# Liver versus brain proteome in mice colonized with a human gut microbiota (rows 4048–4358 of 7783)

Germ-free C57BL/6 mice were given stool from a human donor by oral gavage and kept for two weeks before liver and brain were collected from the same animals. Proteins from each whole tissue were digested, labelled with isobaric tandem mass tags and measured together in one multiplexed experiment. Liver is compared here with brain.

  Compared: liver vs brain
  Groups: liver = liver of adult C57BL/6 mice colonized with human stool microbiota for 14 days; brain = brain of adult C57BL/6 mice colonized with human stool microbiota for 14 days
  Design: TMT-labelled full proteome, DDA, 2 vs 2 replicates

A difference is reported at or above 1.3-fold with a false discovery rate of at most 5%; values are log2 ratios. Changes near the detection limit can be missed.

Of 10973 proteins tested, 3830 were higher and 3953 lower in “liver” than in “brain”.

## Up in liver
Gss (Glutathione synthetase) [P51855]: +0.9, 2/2 agree; Vnn3 (Vascular non-inflammatory molecule 3) [Q9QZ25]: +0.9, 2/2 agree; Cebpg (CCAAT/enhancer-binding protein gamma) [P53568]: +0.9, 2/2 agree; Mlh1 (DNA mismatch repair protein Mlh1) [Q9JK91]: +0.9, 2/2 agree; Akap13 (A-kinase anchor protein 13) [E9Q394]: +0.9, 2/2 agree; Ddx39a (ATP-dependent RNA helicase DDX39A) [Q8VDW0]: +0.9, 2/2 agree; Pla2g4c (Cytosolic phospholipase A2 gamma) [Q64GA5]: +0.9, 2/2 agree; Acot1 (Acyl-coenzyme A thioesterase 1) [O55137]: +0.9, 2/2 agree; Zhx3 (Zinc fingers and homeoboxes protein 3) [Q8C0Q2]: +0.9, 2/2 agree; Mmab (Corrinoid adenosyltransferase MMAB) [Q9D273]: +0.9, 2/2 agree; Plac9 (Placenta-specific protein 9) [Q8K262]: +0.9, 2/2 agree; Spty2d1 (Protein SPT2 homolog) [Q68FG3]: +0.9, 2/2 agree; Mrpl12 (Large ribosomal subunit protein bL12m) [Q9DB15]: +0.9, 2/2 agree; Mrpl50 (Large ribosomal subunit protein mL50) [Q8VDT9]: +0.9, 2/2 agree; Fbxl8 (F-box/LRR-repeat protein 8) [Q8CIG9]: +0.9, 2/2 agree; Ufsp2 (Ufm1-specific protease 2) [Q99K23]: +0.9, 2/2 agree; Ei24 (Etoposide-induced protein 2.4) [Q61070]: +0.9, 2/2 agree; Spta1 (Spectrin alpha chain, erythrocytic 1) [P08032]: +0.9, 2/2 agree; Eif4ebp1 (Eukaryotic translation initiation factor 4E-binding protein 1) [Q60876]: +0.9, 2/2 agree; Jpt2 (Jupiter microtubule associated homolog 2) [Q6PGH2]: +0.9, 2/2 agree; Themis2 (Protein THEMIS2) [Q91YX0]: +0.9, 2/2 agree; Eif3a (Eukaryotic translation initiation factor 3 subunit A) [P23116]: +0.9, 2/2 agree; Sftpb (Pulmonary surfactant-associated protein B) [P50405]: +0.9, 2/2 agree; Sec31b (Protein transport protein Sec31B) [Q3TZ89]: +0.9, 2/2 agree.
Hnmt (Histamine N-methyltransferase) [Q91VF2]: +0.9, 2/2 agree; Galk2 (N-acetylgalactosamine kinase) [Q68FH4]: +0.9, 2/2 agree; Ilk (Scaffold protein ILK) [O55222]: +0.9, 2/2 agree; Lurap1l (Leucine rich adaptor protein 1-like) [Q8K2P1]: +0.9, 2/2 agree; Myh9 (Myosin-9) [Q8VDD5]: +0.9, 2/2 agree; Sh3tc2 (SH3 domain and tetratricopeptide repeat-containing protein 2) [Q80VA5]: +0.9, 2/2 agree; Zng1 (Zinc-regulated GTPase metalloprotein activator 1) [Q8VEH6]: +0.9, 2/2 agree; Parp4 (Protein mono-ADP-ribosyltransferase PARP4) [E9PYK3]: +0.9, 2/2 agree; Mri1 (Methylthioribose-1-phosphate isomerase) [Q9CQT1]: +0.9, 2/2 agree; Slc30a6 (Zinc transporter 6) [Q8BJM5]: +0.9, 2/2 agree; Upk3b (Uroplakin-3b) [Q80YF6]: +0.9, 2/2 agree; Rps19bp1 (Active regulator of SIRT1) [Q8C6B9]: +0.9, 2/2 agree; Pms1 (PMS1 homolog 1, mismatch repair system component) [Q8K119]: +0.9, 2/2 agree; Pfkfb3 (6-phosphofructo-2-kinase/fructose-2, 6-biphosphatase 3 splice variant 2) [A7UAK5]: +0.9, 2/2 agree; Dicer1 (Endoribonuclease Dicer) [Q8R418]: +0.9, 2/2 agree; Loxl3 (Lysyl oxidase homolog 3) [Q9Z175]: +0.9, 2/2 agree; Steap3 (Metalloreductase STEAP3) [Q8CI59]: +0.9, 2/2 agree; Parp16 (Protein mono-ADP-ribosyltransferase PARP16) [Q7TMM8]: +0.9, 2/2 agree; Acp6 (Lysophosphatidic acid phosphatase type 6) [Q8BP40]: +0.9, 2/2 agree; Tcn2 (Transcobalamin-2) [O88968]: +0.9, 2/2 agree; Fbxo30 (F-box only protein 30) [Q8BJL1]: +0.9, 2/2 agree; Mrpl55 (Large ribosomal subunit protein mL55) [Q9CZ83]: +0.9, 2/2 agree; Lrp10 (Low-density lipoprotein receptor-related protein 10) [Q7TQH7]: +0.9, 2/2 agree; Mettl7a2 (Methyltransferase-like 7A2) [Q5I0W6]: +0.9, 2/2 agree.
Exosc3 (Exosome complex component RRP40) [Q7TQK4]: +0.9, 2/2 agree; Dok2 (Docking protein 2) [O70469]: +0.9, 2/2 agree; Hpse (Heparanase) [Q6YGZ1]: +0.9, 2/2 agree; Jup (Junction plakoglobin) [Q02257]: +0.9, 2/2 agree; Eif2s3x (Eukaryotic translation initiation factor 2 subunit 3, X-linked) [Q9Z0N1]: +0.9, 2/2 agree; Utp3 (Something about silencing protein 10) [Q9JI13]: +0.9, 2/2 agree; Eif2s1 (Eukaryotic translation initiation factor 2 subunit 1) [Q6ZWX6]: +0.9, 2/2 agree; Atl3 (Atlastin-3) [Q91YH5]: +0.9, 2/2 agree; Noc2l (Nucleolar complex protein 2 homolog) [Q9WV70]: +0.9, 2/2 agree; Stau1 (Double-stranded RNA-binding protein Staufen homolog 1) [Q9Z108]: +0.9, 2/2 agree; Slc25a48 (Solute carrier family 25 member 48) [Q8BW66]: +0.9, 2/2 agree; Aasdhppt (L-aminoadipate-semialdehyde dehydrogenase-phosphopantetheinyl transferase) [Q9CQF6]: +0.9, 2/2 agree; Lgals12 (Galectin-12) [Q91VD1]: +0.9, 2/2 agree; Mrpl33 (Large ribosomal subunit protein bL33m) [Q9CQP0]: +0.9, 2/2 agree; Ptprb (Receptor-type tyrosine-protein phosphatase beta) [B2RU80]: +0.9, 2/2 agree; Mrps15 (Small ribosomal subunit protein uS15m) [Q9DC71]: +0.9, 2/2 agree; Timm8b (Mitochondrial import inner membrane translocase subunit Tim8 B) [P62077]: +0.9, 2/2 agree; Ap5s1 (AP-5 complex subunit sigma-1) [Q9D742]: +0.9, 2/2 agree; Mnt (Max-binding protein MNT) [O08789]: +0.9, 2/2 agree; Chchd10 (Coiled-coil-helix-coiled-coil-helix domain-containing 10) [Q7TNL9]: +0.9, 2/2 agree; Acy1 (Aminoacylase-1) [Q99JW2]: +0.9, 2/2 agree; Anxa6 (Annexin A6) [P14824]: +0.9, 2/2 agree; Cilk1 (Serine/threonine-protein kinase ICK) [Q9JKV2]: +0.9, 2/2 agree; Tut7 (Terminal uridylyltransferase 7) [Q5BLK4]: +0.9, 2/2 agree.
Ifnar2 (Interferon alpha/beta receptor 2) [O35664]: +0.9, 2/2 agree; Mrpl17 (Large ribosomal subunit protein bL17m) [Q9D8P4]: +0.9, 2/2 agree; Cisd3 (CDGSH iron-sulfur domain-containing protein 3, mitochondrial) [B1AR13]: +0.9, 2/2 agree; Eya3 (Protein phosphatase EYA3) [P97480]: +0.9, 2/2 agree; Mettl2 (tRNA N(3)-cytidine methyltransferase METTL2) [Q8BMK1]: +0.9, 2/2 agree; Q149G0 (UPF0561 protein C2orf68 homolog): +0.9, 2/2 agree; Ighv1-76 (Immunoglobulin heavy variable 1-76) [A0A0B4J1N0]: +0.9, 2/2 agree; Ptprc (Receptor-type tyrosine-protein phosphatase C) [P06800]: +0.9, 2/2 agree; Kdelr1 (ER lumen protein-retaining receptor 1) [Q99JH8]: +0.9, 2/2 agree; Dhx37 (DEAH (Asp-Glu-Ala-His) box polypeptide 37) [Q6NZL1]: +0.9, 2/2 agree; Mrpl57 (Large ribosomal subunit protein mL63) [Q9CQF8]: +0.9, 2/2 agree; Coq7 (NADPH-dependent 3-demethoxyubiquinone 3-hydroxylase, mitochondrial) [P97478]: +0.9, 2/2 agree; Cavin2 (Caveolae-associated protein 2) [Q63918]: +0.9, 2/2 agree; Ptgr2 (Prostaglandin reductase 2) [Q8VDQ1]: +0.9, 2/2 agree; Nfkbib (NF-kappa-B inhibitor beta) [Q60778]: +0.9, 2/2 agree; Nfic (Nuclear factor 1 C-type) [P70255]: +0.9, 2/2 agree; Yipf3 (Protein YIPF3) [Q3UDR8]: +0.9, 2/2 agree; Fyco1 (FYVE and coiled-coil domain-containing protein 1) [Q8VDC1]: +0.9, 2/2 agree; Psmd13 (26S proteasome non-ATPase regulatory subunit 13) [Q9WVJ2]: +0.9, 2/2 agree; Tor1aip1 (Torsin-1A-interacting protein 1) [Q921T2]: +0.9, 2/2 agree; Evpl (Envoplakin) [Q9D952]: +0.9, 2/2 agree; Tmtc3 (Protein O-mannosyl-transferase TMTC3) [Q8BRH0]: +0.9, 2/2 agree; Nsun2 (RNA cytosine C(5)-methyltransferase NSUN2) [Q1HFZ0]: +0.9, 2/2 agree; Pstk (L-seryl-tRNA(Sec) kinase) [Q8BP74]: +0.9, 2/2 agree.
Mrpl23 (Large ribosomal subunit protein uL23m) [O35972]: +0.9, 2/2 agree; Mrpl28 (Large ribosomal subunit protein bL28m) [Q9D1B9]: +0.9, 2/2 agree; Slc16a2 (Monocarboxylate transporter 8) [O70324]: +0.9, 2/2 agree; Nudt1 (Oxidized purine nucleoside triphosphate hydrolase) [P53368]: +0.9, 2/2 agree; Plod1 (Procollagen-lysine,2-oxoglutarate 5-dioxygenase 1) [Q9R0E2]: +0.9, 2/2 agree; Heatr5a (HEAT repeat-containing protein 5A) [Q5PRF0]: +0.9, 2/2 agree; Ccnl1 (Cyclin-L1) [Q52KE7]: +0.9, 2/2 agree; Gusb (Beta-glucuronidase) [P12265]: +0.9, 2/2 agree; Nop56 (Nucleolar protein 56) [Q9D6Z1]: +0.9, 2/2 agree; Chka (Choline kinase alpha) [O54804]: +0.9, 2/2 agree; Acad8 (Isobutyryl-CoA dehydrogenase, mitochondrial) [Q9D7B6]: +0.9, 2/2 agree; Serbp1 (SERPINE1 mRNA-binding protein 1) [Q9CY58]: +0.9, 2/2 agree; Mogat2 (2-acylglycerol O-acyltransferase 2) [Q80W94]: +0.9, 2/2 agree; Metap1 (Methionine aminopeptidase 1) [Q8BP48]: +0.9, 2/2 agree; Tmem126b (Complex I assembly factor TMEM126B, mitochondrial) [Q9D1R1]: +0.9, 2/2 agree; Lama3 (Laminin subunit alpha-3) [Q61789]: +0.9, 2/2 agree; Ggt5 (Glutathione hydrolase 5 proenzyme) [Q9Z2A9]: +0.9, 2/2 agree; Dysf (Dysferlin) [Q9ESD7]: +0.9, 2/2 agree; Irf5 (Interferon regulatory factor 5) [P56477]: +0.9, 2/2 agree; Eif3d (Eukaryotic translation initiation factor 3 subunit D) [O70194]: +0.9, 2/2 agree; Fbxw2 (F-box/WD repeat-containing protein 2) [Q60584]: +0.9, 2/2 agree; Sephs1 (Selenide, water dikinase 1) [Q8BH69]: +0.9, 2/2 agree; Mpv17 (Mitochondrial inner membrane protein Mpv17) [P19258]: +0.9, 2/2 agree; Alg9 (Alpha-1,2-mannosyltransferase ALG9) [Q8VDI9]: +0.9, 2/2 agree.
Hspa1l (Heat shock 70 kDa protein 1-like) [P16627]: +0.9, 2/2 agree; Col6a5 (Collagen alpha-5(VI) chain) [A6H584]: +0.9, 2/2 agree; Sorbs3 (Vinexin) [Q9R1Z8]: +0.9, 2/2 agree; Hnrnpf (Heterogeneous nuclear ribonucleoprotein F) [Q9Z2X1]: +0.9, 2/2 agree; Riok3 (Serine/threonine-protein kinase RIO3) [Q9DBU3]: +0.9, 2/2 agree; Nfkb1 (Nuclear factor NF-kappa-B p105 subunit) [P25799]: +0.9, 2/2 agree; Acat2 (Acetyl-CoA acetyltransferase, cytosolic) [Q8CAY6]: +0.9, 2/2 agree; Dapk2 (Death-associated protein kinase 2) [Q8VDF3]: +0.9, 2/2 agree; Eif3g (Eukaryotic translation initiation factor 3 subunit G) [Q9Z1D1]: +0.9, 2/2 agree; Notch2 (Neurogenic locus notch homolog protein 2) [O35516]: +0.9, 2/2 agree; Dnpep (Aspartyl aminopeptidase) [Q9Z2W0]: +0.9, 2/2 agree; Hnf1b (Hepatocyte nuclear factor 1-beta) [P27889]: +0.9, 2/2 agree; Xpa (DNA repair protein complementing XP-A cells homolog) [Q64267]: +0.9, 2/2 agree; Osgin1 (Oxidative stress-induced growth inhibitor 1) [Q8VC10]: +0.9, 2/2 agree; Ctnnd1 (Catenin delta-1) [P30999]: +0.9, 2/2 agree; Tyk2 (Non-receptor tyrosine-protein kinase TYK2) [Q9R117]: +0.9, 2/2 agree; Haus4 (HAUS augmin-like complex subunit 4) [Q8BFT2]: +0.9, 2/2 agree; Q3U6N9 (UPF0488 protein C8orf33 homolog): +0.9, 2/2 agree; Coq9 (Ubiquinone biosynthesis protein COQ9, mitochondrial) [Q8K1Z0]: +0.9, 2/2 agree; Ttc17 (Tetratricopeptide repeat protein 17) [E9PVB5]: +0.9, 2/2 agree; Ces2b (Carboxylic ester hydrolase) [Q6PDB7]: +0.9, 2/2 agree; Selenop (Selenoprotein P) [P70274]: +0.9, 2/2 agree; Sdhb (Succinate dehydrogenase [ubiquinone] iron-sulfur subunit, mitochondrial) [Q9CQA3]: +0.9, 2/2 agree; Otud3 (OTU domain-containing protein 3) [B1AZ99]: +0.9, 2/2 agree.
Vamp8 (Vesicle-associated membrane protein 8) [O70404]: +0.9, 2/2 agree; Lsg1 (Large subunit GTPase 1 homolog) [Q3UM18]: +0.9, 2/2 agree; Gp5 (Platelet glycoprotein V) [O08742]: +0.9, 2/2 agree; Mrpl43 (Large ribosomal subunit protein mL43) [Q99N89]: +0.9, 2/2 agree; Slc35a1 (CMP-sialic acid transporter) [Q61420]: +0.9, 2/2 agree; Tyw1 (S-adenosyl-L-methionine-dependent tRNA 4-demethylwyosine synthase TYW1) [Q8BJM7]: +0.9, 2/2 agree; Eif3j1 (Eukaryotic translation initiation factor 3 subunit J-A) [Q3UGC7]: +0.9, 2/2 agree; Cyb5d2 (Neuferricin) [Q5SSH8]: +0.9, 2/2 agree; Slc35b3 (Adenosine 3'-phospho 5'-phosphosulfate transporter 2) [Q922Q5]: +0.9, 2/2 agree; Zfand6 (AN1-type zinc finger protein 6) [Q9DCH6]: +0.9, 2/2 agree; Septin10 (Septin-10) [Q8C650]: +0.9, 2/2 agree; Selenof (Selenoprotein F) [Q9ERR7]: +0.9, 2/2 agree.

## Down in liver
C2cd5 (C2 domain-containing protein 5) [Q7TPS5]: -1.2, 2/2 agree; Dip2a (Disco-interacting protein 2 homolog A) [Q8BWT5]: -1.2, 2/2 agree; Camsap2 (Calmodulin-regulated spectrin-associated protein 2) [Q8C1B1]: -1.2, 2/2 agree; Znf414 (Zinc finger protein 414) [Q9DCK4]: -1.2, 2/2 agree; Zcchc17 (Zinc finger CCHC domain-containing protein 17) [Q9ESX4]: -1.2, 2/2 agree; Epha3 (Ephrin type-A receptor 3) [P29319]: -1.2, 2/2 agree; P2rx7 (P2X purinoceptor 7) [Q9Z1M0]: -1.2, 2/2 agree; Pin1 (Peptidyl-prolyl cis-trans isomerase NIMA-interacting 1) [Q9QUR7]: -1.2, 2/2 agree; Adgre1 (Adhesion G protein-coupled receptor E1) [Q61549]: -1.2, 2/2 agree; Rassf2 (Ras association domain-containing protein 2) [Q8BMS9]: -1.2, 2/2 agree; Stau2 (Double-stranded RNA-binding protein Staufen homolog 2) [Q8CJ67]: -1.2, 2/2 agree; Prkacb (cAMP-dependent protein kinase catalytic subunit beta) [P68181]: -1.2, 2/2 agree; Rab38 (Ras-related protein Rab-38) [Q8QZZ8]: -1.2, 2/2 agree; Wnt5a (Protein Wnt-5a) [P22725]: -1.2, 2/2 agree; Slc25a29 (Mitochondrial basic amino acids transporter) [Q8BL03]: -1.2, 2/2 agree; Pak6 (Serine/threonine-protein kinase PAK 6) [Q3ULB5]: -1.2, 2/2 agree; Kcnk10 (Potassium channel subfamily K member 10) [Q8BUW1]: -1.2, 2/2 agree; Kirrel3 (Kin of IRRE-like protein 3) [Q8BR86]: -1.2, 2/2 agree; Kctd4 (BTB/POZ domain-containing protein KCTD4) [Q9D7X1]: -1.2, 2/2 agree; Shc2 (SHC-transforming protein 2) [Q8BMC3]: -1.2, 2/2 agree; Vbp1 (Prefoldin subunit 3) [P61759]: -1.2, 2/2 agree; Lyrm9 (LYR motif-containing protein 9) [Q3UN90]: -1.2, 2/2 agree; Eri3 (ERI1 exoribonuclease 3) [Q8C460]: -1.2, 2/2 agree; Sorcs3 (VPS10 domain-containing receptor SorCS3) [Q8VI51]: -1.2, 2/2 agree; Pdhx (Pyruvate dehydrogenase protein X component, mitochondrial) [Q8BKZ9]: -1.2, 2/2 agree; Rrm2b (Ribonucleoside-diphosphate reductase subunit M2 B) [Q6PEE3]: -1.2, 2/2 agree; Fnbp1l (Formin-binding protein 1-like) [Q8K012]: -1.2, 2/2 agree; Bltp1 (Bridge-like lipid transfer protein family member 1) [A2AAE1]: -1.2, 2/2 agree; Lratd1 (Protein LRATD1) [Q9D650]: -1.2, 2/2 agree.
Mtmr1 (Phosphatidylinositol-3-phosphate phosphatase MTMR1) [Q9Z2C4]: -1.2, 2/2 agree; Rab39b (Ras-related protein Rab-39B) [Q8BHC1]: -1.2, 2/2 agree; Sac3d1 (SAC3 domain-containing protein 1) [A6H687]: -1.2, 2/2 agree; Etv4 (ETS translocation variant 4) [P28322]: -1.2, 2/2 agree; Elmo1 (Engulfment and cell motility protein 1) [Q8BPU7]: -1.2, 2/2 agree; Ppp1r1a (Protein phosphatase 1 regulatory subunit 1A) [Q9ERT9]: -1.2, 2/2 agree; Tacc2 (Transforming acidic coiled-coil-containing protein 2) [Q9JJG0]: -1.2, 2/2 agree; Abi1 (Abl interactor 1) [Q8CBW3]: -1.2, 2/2 agree; Tecpr2 (Tectonin beta-propeller repeat-containing 2) [Q3UH45]: -1.2, 2/2 agree; Rab10 (Ras-related protein Rab-10) [P61027]: -1.2, 2/2 agree; Vamp4 (Vesicle-associated membrane protein 4) [O70480]: -1.2, 2/2 agree; Rasa2 (Ras GTPase-activating protein 2) [P58069]: -1.2, 2/2 agree; Strn4 (Striatin-4) [P58404]: -1.2, 2/2 agree; Dzip3 (E3 ubiquitin-protein ligase DZIP3) [Q7TPV2]: -1.2, 2/2 agree; Chn2 (Beta-chimaerin) [Q80XD1]: -1.2, 2/2 agree; Slc9a6 (Sodium/hydrogen exchanger 6) [A1L3P4]: -1.2, 2/2 agree; Rnf126 (E3 ubiquitin-protein ligase RNF126) [Q91YL2]: -1.2, 2/2 agree; Pak2 (Serine/threonine-protein kinase PAK 2) [Q8CIN4]: -1.2, 2/2 agree; Gab1 (GRB2-associated-binding protein 1) [Q9QYY0]: -1.2, 2/2 agree; Npy1r (Neuropeptide Y receptor type 1) [Q04573]: -1.2, 2/2 agree; Tbp (TATA-box-binding protein) [P29037]: -1.2, 2/2 agree; Slc6a6 (Sodium- and chloride-dependent taurine transporter) [O35316]: -1.2, 2/2 agree; Neo1 (Neogenin) [P97798]: -1.2, 2/2 agree; Snap47 (Synaptosomal-associated protein 47) [Q8R570]: -1.2, 2/2 agree; Rapgef5 (Rap guanine nucleotide exchange factor 5) [Q8C0Q9]: -1.2, 2/2 agree; Vti1a (Vesicle transport through interaction with t-SNAREs homolog 1A) [O89116]: -1.2, 2/2 agree; Plxnb1 (Plexin-B1) [Q8CJH3]: -1.2, 2/2 agree; Cygb (Cytoglobin) [Q9CX80]: -1.2, 2/2 agree; Reps2 (RalBP1-associated Eps domain-containing protein 2) [Q80XA6]: -1.1, 2/2 agree.
Armh4 (Armadillo-like helical domain-containing protein 4) [Q8BT18]: -1.1, 2/2 agree; Gpd2 (Glycerol-3-phosphate dehydrogenase, mitochondrial) [Q64521]: -1.1, 2/2 agree; Homer2 (Homer protein homolog 2) [Q9QWW1]: -1.1, 2/2 agree; Znf704 (Zinc finger protein 704) [Q9ERQ3]: -1.1, 2/2 agree; Wdr13 (WD repeat-containing protein 13) [Q91V09]: -1.1, 2/2 agree; Lrrtm2 (Leucine-rich repeat transmembrane neuronal protein 2) [Q8BGA3]: -1.1, 2/2 agree; Fhl2 (Four and a half LIM domains protein 2) [O70433]: -1.1, 2/2 agree; Map4 (Microtubule-associated protein 4) [P27546]: -1.1, 2/2 agree; Arhgap35 (Rho GTPase-activating protein 35) [Q91YM2]: -1.1, 2/2 agree; Sh3bp5l (SH3 domain-binding protein 5-like) [Q99LH9]: -1.1, 2/2 agree; Dlat (Dihydrolipoyllysine-residue acetyltransferase component of pyruvate dehydrogenase complex, mitochondrial) [Q8BMF4]: -1.1, 2/2 agree; Fntb (Protein farnesyltransferase subunit beta) [Q8K2I1]: -1.1, 2/2 agree; Mcrip1 (Mapk-regulated corepressor-interacting protein 1) [Q3UGS4]: -1.1, 2/2 agree; Cdc42ep5 (Cdc42 effector protein 5) [Q9Z0X0]: -1.1, 2/2 agree; Bbs2 (BBSome complex member BBS2) [Q9CWF6]: -1.1, 2/2 agree; Iqcb1 (IQ calmodulin-binding motif-containing protein 1) [Q8BP00]: -1.1, 2/2 agree; Pla2g7 (Platelet-activating factor acetylhydrolase) [Q60963]: -1.1, 2/2 agree; Stam (Signal transducing adapter molecule 1) [P70297]: -1.1, 2/2 agree; Arhgap23 (Rho GTPase-activating protein 23) [Q69ZH9]: -1.1, 2/2 agree; Hectd4 (HECT domain E3 ubiquitin protein ligase 4) [E9Q2E4]: -1.1, 2/2 agree; Vps13a (Intermembrane lipid transfer protein VPS13A) [Q5H8C4]: -1.1, 2/2 agree; Rpusd1 (RNA pseudouridylate synthase domain-containing protein 1) [Q8VCZ8]: -1.1, 2/2 agree; Itgav (Integrin alpha-V) [P43406]: -1.1, 2/2 agree; Dock4 (Dedicator of cytokinesis protein 4) [P59764]: -1.1, 2/2 agree; Galnt9 (Polypeptide N-acetylgalactosaminyltransferase) [G3X942]: -1.1, 2/2 agree; Dgkd (Diacylglycerol kinase delta) [E9PUQ8]: -1.1, 2/2 agree; Dlg1 (Disks large homolog 1) [Q811D0]: -1.1, 2/2 agree; Prmt1 (Protein arginine N-methyltransferase 1) [Q9JIF0]: -1.1, 2/2 agree; Abhd12 (Lysophosphatidylserine lipase ABHD12) [Q99LR1]: -1.1, 2/2 agree.
Slc12a6 (Solute carrier family 12 member 6) [Q924N4]: -1.1, 2/2 agree; Golm2 (Protein GOLM2) [Q6P2L7]: -1.1, 2/2 agree; Cmip (C-Maf-inducing protein) [Q9D486]: -1.1, 2/2 agree; Zfp217 (Zinc finger protein 217) [Q3U0X6]: -1.1, 2/2 agree; Ilf2 (Interleukin enhancer-binding factor 2) [Q9CXY6]: -1.1, 2/2 agree; Unc119 (Protein unc-119 homolog A) [Q9Z2R6]: -1.1, 2/2 agree; Mob4 (MOB-like protein phocein) [Q6PEB6]: -1.1, 2/2 agree; Selplg (P-selectin glycoprotein ligand 1) [Q62170]: -1.1, 2/2 agree; Mcub (Calcium uniporter regulatory subunit MCUb, mitochondrial) [Q810S1]: -1.1, 2/2 agree; Nlk (Serine/threonine-protein kinase NLK) [O54949]: -1.1, 2/2 agree; Kcnb1 (Potassium voltage-gated channel subfamily B member 1) [Q03717]: -1.1, 2/2 agree; Plgrkt (Plasminogen receptor (KT)) [Q9D3P8]: -1.1, 2/2 agree; Rab4b (Ras-related protein Rab-4B) [Q91ZR1]: -1.1, 2/2 agree; Rnf14 (E3 ubiquitin-protein ligase RNF14) [Q9JI90]: -1.1, 2/2 agree; Pdpk1 (3-phosphoinositide-dependent protein kinase 1) [Q9Z2A0]: -1.1, 2/2 agree; Dvl2 (Segment polarity protein dishevelled homolog DVL-2) [Q60838]: -1.1, 2/2 agree; Bhlhe22 (Class E basic helix-loop-helix protein 22) [Q8C6A8]: -1.1, 2/2 agree; Zfr2 (Zinc finger RNA-binding protein 2) [E9Q5M4]: -1.1, 2/2 agree; Kctd13 (BTB/POZ domain-containing adapter for CUL3-mediated RhoA degradation protein 1) [Q8BGV7]: -1.1, 2/2 agree; Morn4 (MORN repeat-containing protein 4) [Q6PGF2]: -1.1, 2/2 agree; Kif21b (Kinesin-like protein KIF21B) [Q9QXL1]: -1.1, 2/2 agree; Clstn3 (Calsyntenin-3) [Q99JH7]: -1.1, 2/2 agree; Tfrc (Transferrin receptor protein 1) [Q62351]: -1.1, 2/2 agree; Gnas (Guanine nucleotide-binding protein G(s) subunit alpha isoforms XLas) [Q6R0H7]: -1.1, 2/2 agree; Asap2 (Arf-GAP with SH3 domain, ANK repeat and PH domain-containing protein 2) [Q7SIG6]: -1.1, 2/2 agree; Wdr48 (WD repeat-containing protein 48) [Q8BH57]: -1.1, 2/2 agree; Hp1bp3 (Heterochromatin protein 1-binding protein 3) [Q3TEA8]: -1.1, 2/2 agree; Pithd1 (PITH domain-containing protein 1) [Q8BWR2]: -1.1, 2/2 agree; Cops7b (COP9 signalosome complex subunit 7b) [Q8BV13]: -1.1, 2/2 agree.
Ccdc85a (Coiled-coil domain-containing protein 85A) [Q5SP85]: -1.1, 2/2 agree; Tollip (Toll-interacting protein) [Q9QZ06]: -1.1, 2/2 agree; Rabl2 (Rab-like protein 2A) [E9Q9D5]: -1.1, 2/2 agree; Wdr44 (WD repeat-containing protein 44) [Q6NVE8]: -1.1, 2/2 agree; Slc6a8 (Sodium- and chloride-dependent creatine transporter 1) [Q8VBW1]: -1.1, 2/2 agree; Mdga1 (MAM domain-containing glycosylphosphatidylinositol anchor protein 1) [Q0PMG2]: -1.1, 2/2 agree; Mark3 (MAP/microtubule affinity-regulating kinase 3) [Q03141]: -1.1, 2/2 agree; Osbpl10 (Oxysterol-binding protein-related protein 10) [S4R1M9]: -1.1, 2/2 agree; Eid2 (EP300-interacting inhibitor of differentiation 2) [Q6X7S9]: -1.1, 2/2 agree; Cyth3 (Cytohesin-3) [O08967]: -1.1, 2/2 agree; Rnft2 (RING finger and transmembrane domain-containing protein 2) [Q3UF64]: -1.1, 2/2 agree; Atrn (Attractin) [Q9WU60]: -1.1, 2/2 agree; Ica1l (Islet cell autoantigen 1-like protein) [Q3TY65]: -1.1, 2/2 agree; Flrt3 (Leucine-rich repeat transmembrane protein FLRT3) [Q8BGT1]: -1.1, 2/2 agree; Kctd6 (BTB/POZ domain-containing protein KCTD6) [Q8BNL5]: -1.1, 2/2 agree; Macrod2 (ADP-ribose glycohydrolase MACROD2) [Q3UYG8]: -1.1, 2/2 agree; Ube2e3 (Ubiquitin-conjugating enzyme E2 E3) [P52483]: -1.1, 2/2 agree; Ppp1r14b (Protein phosphatase 1 regulatory subunit 14B) [Q62084]: -1.1, 2/2 agree; Cs (Citrate synthase, mitochondrial) [Q9CZU6]: -1.1, 2/2 agree; Hck (Tyrosine-protein kinase HCK) [P08103]: -1.1, 2/2 agree; Tbc1d30 (TBC1 domain family member 30) [Q69ZT9]: -1.1, 2/2 agree; Coil (Coilin) [Q5SU73]: -1.1, 2/2 agree; Rab33b (Ras-related protein Rab-33B) [O35963]: -1.1, 2/2 agree; Pde4b (Phosphodiesterase) [B1AWC9]: -1.1, 2/2 agree; Pi4ka (Phosphatidylinositol 4-kinase alpha) [E9Q3L2]: -1.1, 2/2 agree; Sipa1l2 (Signal-induced proliferation-associated 1-like protein 2) [Q80TE4]: -1.1, 2/2 agree; Tab3 (TGF-beta-activated kinase 1 and MAP3K7-binding protein 3) [Q571K4]: -1.1, 2/2 agree; Cryab (Alpha-crystallin B chain) [P23927]: -1.1, 2/2 agree; Pacs2 (Phosphofurin acidic cluster sorting protein 2) [Q3V3Q7]: -1.1, 2/2 agree.
Asb1 (Ankyrin repeat and SOCS box protein 1) [Q9WV74]: -1.1, 2/2 agree; Pcbp4 (Poly(rC)-binding protein 4) [P57724]: -1.1, 2/2 agree; Atp2a2 (Sarcoplasmic/endoplasmic reticulum calcium ATPase 2) [O55143]: -1.1, 2/2 agree; Nck2 (Cytoplasmic protein NCK2) [O55033]: -1.1, 2/2 agree; Rnf170 (E3 ubiquitin-protein ligase RNF170) [Q8CBG9]: -1.1, 2/2 agree; Tmx3 (Protein disulfide-isomerase TMX3) [Q8BXZ1]: -1.1, 2/2 agree; Slc25a22 (Mitochondrial glutamate carrier 1) [Q9D6M3]: -1.1, 2/2 agree; Def6 (Differentially expressed in FDCP 6) [Q8C2K1]: -1.1, 2/2 agree; Rangrf (Ran guanine nucleotide release factor) [Q9JIB0]: -1.1, 2/2 agree; Usp32 (Ubiquitin carboxyl-terminal hydrolase 32) [F8VPZ3]: -1.1, 2/2 agree.